Arabidopsis thaliana At1g71850 (Ubiquitin carboxyl-terminal hydrolase family protein)

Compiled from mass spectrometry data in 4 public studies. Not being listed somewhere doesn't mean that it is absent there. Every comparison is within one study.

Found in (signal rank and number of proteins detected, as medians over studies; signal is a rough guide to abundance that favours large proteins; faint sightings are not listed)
- root: rank 4800 of 7800 (2 studies, 4300 to 5300)

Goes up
- leaves of mature rosette of Arabidopsis thaliana; ciaf1-1 mutant vs wild type Col-0: 1.4× (n=2)

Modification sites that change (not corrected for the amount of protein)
- T388 phosphorylation (AT1G71850): Arabidopsis thaliana suspension cell cultures; phosphate vs phosphate-starved: 2.5× lower (n=4)